# Arabidopsis thaliana 2S seed storage protein 2 (AT2S2)

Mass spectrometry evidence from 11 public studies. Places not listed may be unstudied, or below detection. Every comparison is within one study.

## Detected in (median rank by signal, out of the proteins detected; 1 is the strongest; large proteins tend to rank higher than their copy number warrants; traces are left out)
- dry seed [rank 1 of 2800 (1 study)]
- seed [rank 200 of 1400 (3 studies, 77 to 530)]
- whole plant [rank 2200 of 4600 (1 study)]

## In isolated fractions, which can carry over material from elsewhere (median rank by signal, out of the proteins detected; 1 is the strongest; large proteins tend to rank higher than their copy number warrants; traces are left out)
- seed, heat-stable proteome [rank 3 of 250 (1 study)]
- germinating seed, heat-stable proteome [rank 7 of 490 (1 study)]
- seedling, heat-stable proteome [rank 31 of 650 (1 study)]

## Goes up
- seedlings of Arabidopsis thaliana Col-0 | 150 mM NaCl for 2 days vs untreated, in Col-0 | 2.9x (n=3)
- 6-day-old Arabidopsis thaliana Col-0 seedlings | lincomycin vs untreated, in Col-0 | 1.8x (n=3)

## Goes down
- seeds of Arabidopsis thaliana Col-0 | 26 h vs 6 h after imbibition | 2x (n=3)
- seeds of Arabidopsis thaliana Col-0 | 48 h vs 26 h after imbibition | 7x (n=3)
- seeds of Arabidopsis thaliana Col-0 | 72 h vs 48 h after imbibition | 3.1x (n=3)

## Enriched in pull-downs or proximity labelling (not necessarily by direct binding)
- streptavidin pull-downs from biotin-treated 7-day-old Arabidopsis thaliana seedlings | GBPL3-TurboID-3HA pull-down vs wild-type control pull-down | quantified only in GBPL3 bait (n=2)
- streptavidin pull-downs from Arabidopsis thaliana seedlings expressing RGA-TurboID vs streptavidin pull-downs from Arabidopsis thaliana seedlings expressing GFP-TurboID | RGA-TurboID pull-down vs GFP-TurboID control | 2.7x (n=3)
- streptavidin pull-downs from biotin-treated Arabidopsis thaliana seedlings expressing TurboID fusions | RSB-TurboID pull-down vs YFP-TurboID control | 2.4x (n=3)